Title: Lipids of liver from sedentary male F344 rats

Liver was collected from adult male Fischer 344 rats serving as sedentary controls in an endurance treadmill training study, placed daily in a stationary treadmill lane to match handling of the trained animals. Lipids were extracted with isopropanol and measured by reversed-phase liquid chromatography–mass spectrometry in positive ion mode, which favours phosphatidylcholines, triglycerides and related lipids.

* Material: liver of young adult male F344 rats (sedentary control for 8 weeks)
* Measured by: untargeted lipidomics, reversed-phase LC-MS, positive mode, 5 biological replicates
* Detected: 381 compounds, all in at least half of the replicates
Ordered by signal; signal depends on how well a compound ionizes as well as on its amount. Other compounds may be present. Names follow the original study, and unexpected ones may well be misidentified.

Rank,Molecule
1,PC 38:4
2,PC 36:4
3,PC 34:2
4,TG 52:3
5,PC 38:6
6,PC 36:2
7,TG 16:1_18:1_18:2
8,TG 52:2
9,PC 40:6
10,PC 38:5
11,PC 34:1
12,PE 18:0_20:4
13,TG 56:6
14,TG 16:0_18:2_20:4
15,TG 18:1_18:1_18:2
16,TG 56:7
17,TG 16:0_16:1_18:1 or TG 14:0_18:1_18:1
18,PE 36:4
19,TG 54:5
20,TG 18:1_18:2_18:2
21,PC 37:4
22,PE 38:6
23,SM 42:1;O2
24,PC 36:3
25,TG 16:0_18:2_22:6
26,TG 54:3
27,PE 18:0_18:2
28,PC 38:3
29,TG 16:0_16:0_18:1
30,PC 36:1
31,PC 32:0
32,TG 50:3
33,PE 34:2
34,TG 16:0_18:2_18:3
35,TG 54:6
36,TG 16:0_18:1_22:4
37,PE 18:1_20:4
38,SM 42:2;O2
39,SM 34:1;O2
40,TG 58:9
41,TG 18:2_18:2_20:4
42,TG 54:4
43,TG 16:0_18:1_22:6
44,TG 58:8
45,TG 54:7
46,LPC 18:0
47,PC 40:7
48,PC 36:5
49,SM 40:1;O2
50,PE 40:6
51,TG 18:0_18:1_22:6
52,CAR 2:0
53,PC 39:4
54,TG 54:2
55,SM 41:1;O2
56,TG 58:10
57,TG 52:1
58,TG 16:1_16:1_18:2
59,DG 16:0_18:2
60,CoQ9H2
61,LPC 16:0
62,PC 40:8
63,Carnitine
64,Glycerophosphocholine
65,PC 34:0
66,PI 18:0_20:4
67,PC 40:5
68,TG 16:1_18:2_18:2
69,PS 18:0_20:4
70,PC 32:1
71,TG 53:3
72,TG 58:6
73,TG 51:3
74,PC 34:3
75,PE 36:3
76,PE 34:1
77,PC 40:4
78,PC 35:2
79,TG 51:2
80,PE 40:5
81,TG 18:0_20:4_22:6
82,TG 56:4
83,PC O-36:5
84,PC 39:5
85,Cer 18:1;O2/24:0
86,PC O-38:5
87,TG 52:6
88,DG 18:0_20:4
89,TG 14:0_16:0_18:2 or TG 14:0_16:1_18:1
90,CE 20:4
91,PC 35:4
92,SM 36:1;O2
93,PC O-36:4
94,PC 39:6
95,PC 34:4
96,PE 40:7
97,PC 32:2
98,DG 16:0_18:1
99,TG 16:0_16:0_16:1 or TG 14:0_16:0_18:1
100,PC 37:2
101,Coenzyme Q9
102,TG 18:2_18:2_18:3
103,TG 56:3
104,TG 53:2
105,PC 37:6
106,TG 54:8
107,DG 16:0_20:4
108,DG 18:1_18:2
109,PC 33:1
110,PE O-16:1/20:4
111,SM 43:1;O2
112,TG 55:6
113,TG 51:4
114,DG 18:2_18:2
115,TG 16:0_16:0_16:0 or TG 14:0_16:0_18:0
116,PC 38:2
117,PC O-34:1
118,PE O-18:1/20:4
119,TG 58:5
120,Cer 18:1;O2/23:0
121,SM 42:3;O2
122,TG 16:0_16:0_22:6
123,PC 35:1
124,PE 36:5
125,PC O-32:0
126,Cer 18:1;O2/24:1
127,TG 58:11
128,SM 38:1;O2
129,PS 40:6
130,DG 18:1_20:4
131,PE 18:0_20:3
132,SM 34:0;O2
133,LPC 20:4
134,SM 40:2;O2
135,TG 49:2
136,CAR 16:0
137,PS 18:0_18:1
138,Cer 18:1;O2/25:0
139,PC 42:7
140,TG 53:4
141,CAR 18:0;O
142,DG 18:1_18:1
143,CAR 18:1
144,PE O-18:2/20:4 or PE O-16:1/22:5
145,CAR 3:0
146,TG 17:1_18:2_18:2
147,TG 53:6
148,TG 55:7
149,TG 56:2
150,TG 54:1
151,PC 36:0
152,TG 51:1
153,TG 16:0_16:0_18:0
154,TG 48:3
155,PC 41:6
156,Cer 18:1;O2/22:0
157,TG 15:0_16:0_18:0 or TG 16:0_16:0_17:1 or TG 16:0_16:1_17:0
158,TG 55:5
159,PI 16:0_20:4
160,PC 38:7
161,PC O-38:6
162,PC 37:3
163,CoQ10H2
164,LPC 18:1
165,TG 50:5
166,PC 31:0
167,Cer 18:2;O2/24:0
168,PC 33:0
169,CE 18:2
170,PC 30:0
171,PE O-16:1/22:6
172,PE O-16:1/22:4
173,PC 42:8
174,NAE 17:0
175,TG 18:0_18:0_20:4
176,TG 55:4
177,SM 35:1;O2
178,CAR 18:0
179,PE 18:0_22:4
180,TG 55:3
181,DG 16:0_18:0
182,LPC 18:2
183,PE 36:1
184,SM 44:2;O2
185,PE O-18:2_20:3
186,TG 52:7
187,PC O-38:4
188,PE 16:0_20:4
189,PC 38:1
190,PC 41:3
191,CAR 18:2
192,PS 18:0_22:6
193,PC 42:6
194,PC 35:3
195,DG 18:0_18:2
196,SM 43:2;O2
197,PG 18:0_20:4
198,TG 49:3
199,DG 16:0_16:0
200,PC 42:9
201,SM 36:0;O2
202,Cer 42:3;O2
203,TG 18:2_18:2_18:2
204,SM 41:2;O2
205,PE O-18:1/22:6
206,CE 22:6
207,TG 18:2_18:3_20:5
208,PE O-18:1/22:4
209,TG 51:5
210,PC 36:6
211,DG 18:2_18:3
212,DG 18:2_20:4
213,PE 20:4_22:4
214,Tauroursodeoxycholic acid
215,TG 58:4
216,PS 40:5
217,PI 18:0_20:3
218,TG 18:1_18:1_18:1
219,SM 34:2;O2
220,Cer 18:0;O2/24:0
221,CE 18:1
222,SM 42:0;O2
223,TG 58:3
224,SM 33:1;O2
225,DG 18:1_22:6
226,LPE 18:0
227,TG 16:0_16:0_20:0
228,TG 12:0_16:0_18:1 or TG 10:0_18:0_18:1 or TG 14:0_16:0_16:1
229,PE O-18:1/22:5
230,Cer 18:1;O2/16:0
231,PS 36:2
232,PC O-34:0
233,TG 53:1
234,Cer 18:1;O2/18:0
235,TG 18:1_18:1_19:0
236,TG 46:2
237,PI 34:2
238,HexCer 18:1;O2/24:0
239,PI 18:0_22:6
240,SM 37:1;O2
241,PC 41:7
242,LPE 16:0
243,CAR 16:1
244,PC O-34:2
245,DG 18:0_22:6
246,SM 44:1;O2
247,PE O-18:2/22:6
248,PI 18:0_22:5
249,NAE 15:0
250,SM 41:0;O2
251,CAR 14:0
252,LPC 22:6
253,LPC 17:0
254,Cer 18:1;O2/25:1
255,NAE 22:0
256,PE O-18:2_22:5
257,DG 18:0_18:1
258,Cer 18:1;O2/26:0
259,PE 38:5
260,PC 42:5
261,LPC 19:0
262,CAR 20:4
263,Sphingosine 1-phosphate
264,PI 18:1_20:4
265,PC O-40:6
266,Cer 18:1;O2/26:1
267,PC O-40:7
268,CAR 20:1
269,Cer 18:0;O2/24:1
270,PC 37:1
271,TG 56:1
272,TG 14:0_16:0_16:0 or TG 12:0_16:0_18:0
273,SiE 20:4
274,TG 58:2
275,Cer 18:1;O2/22:1
276,PE O-17:1/20:4
277,TG 16:0_18:1_18:2
278,TG 60:3
279,PC O-36:3
280,PC 44:5
281,CAR 5:0
282,PE 40:8
283,TG 16:0_16:0_17:0 or TG 15:0_16:0_18:0 or TG 14:0_16:0_19:0
284,PC 42:4
285,CAR 14:1
286,PC 32:3
287,PS 40:4
288,HexCer 18:1;O2/22:0
289,PE O-18:2/22:4
290,Cer 18:2;O2/23:0
291,DG 16:0_16:1
292,DG 18:2_20:1
293,Coenzyme Q8
294,CAR 20:2
295,PC 35:0
296,CAR 12:0
297,Cer 18:2;O2/22:0
298,SM 36:2;O2
299,Cer 18:0;O2/22:0
300,CAR 4:0;OH
301,TG 60:4
302,LPC 15:0
303,TG 57:4
304,PE O-18:2/22:5
305,PC 40:2
306,PC 31:1
307,PE O-38:4
308,PC O-36:2
309,PC O-40:4
310,PC 44:4
311,PC 33:3
312,Cer 18:0;O2/16:0
313,PC 30:1
314,HexCer 34:1;O2
315,Cer 18:0;O3/24:1
316,CAR 17:0
317,PS 38:3
318,LPC 20:1
319,LPC 24:0
320,PE O-18:1/18:1
321,SM 44:3;O2
322,PC 39:3
323,TG 58:1
324,CAR 16:2
325,PE O-16:1/18:1 or PE O-18:2/16:0
326,DG 18:0_22:4
327,TG 10:0_16:1_18:1
328,SM 38:2;O2
329,Cer 18:0;O2/23:0
330,SM 32:1;O2
331,LPC 20:0
332,CE 20:5
333,PC O-36:1
334,CAR 18:3
335,PI 36:3
336,CAR 10:0
337,CAR 14:2
338,LPC 16:1
339,CAR 6:0
340,TG 51:0
341,PE O-40:4
342,PE O-18:1/18:2
343,TG 10:0_16:0_18:1
344,PE O-36:4
345,PA 34:1
346,PC O-30:0
347,LPE 18:1
348,Phenylalanine
349,PC O-36:0
350,CAR 15:0
351,PC O-37:5
352,CAR 12:1
353,TG 55:1
354,CAR 8:0
355,Cer 18:1;O2/21:0
356,PE O-38:5
357,PC 40:1
358,PC 44:10
359,Cer 18:2;O2/26:1
360,CAR 13:0
361,CAR 18:1;O
362,CAR 24:0
363,LPC 22:0
364,PC O-38:2
365,PC 44:8
366,PC 38:0
367,PC O-33:0
368,CAR 24:1
369,PE O-16:1_20:3
370,CAR 17:1
371,CAR 19:0
372,PS 40:7
373,SM 34:0;O3
374,CAR 26:1
375,PC 44:12
376,PS 18:0_20:3
377,CAR 13:1
378,CAR 21:2
379,TG 38:2
380,TG 4:0_16:0_18:1
381,TG 4:0_18:1_18:2

Arachidonate- and docosahexaenoate-containing phosphatidylcholines top the list, with triglycerides such as TG 52:3 and TG 16:1_18:1_18:2 close behind, and several polyunsaturated triglycerides (TG 56:6, TG 56:7) rank high. Acylcarnitines and reduced coenzyme Q9, both linked to mitochondrial function, are also detected. Abundances are positive-mode peak areas, so they reflect ionization efficiency as well as amount.